Mycobacterium tuberculosis Probable enoyl-CoA hydratase EchA5 (Enoyl hydrase) (Unsaturated acyl-CoA hydratase) (Crotonase) (echA5)

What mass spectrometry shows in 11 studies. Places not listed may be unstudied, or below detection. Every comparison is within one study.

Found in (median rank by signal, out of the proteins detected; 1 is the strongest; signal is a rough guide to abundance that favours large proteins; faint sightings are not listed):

cultured cells: no. 560 of 2100 (10 studies, middle half 400 to 600)

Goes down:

Mycobacterium tuberculosis H37Ra cells grown in 7H9 medium with OADC | corramycin (0.125x MIC, 5 d) vs DMSO | 1.7x (n=4)
culture filtrate of Mycobacterium tuberculosis clinical isolate S169 cultures | acid stress pH 4.5 vs pH 6.5 | 4.1x (n=3)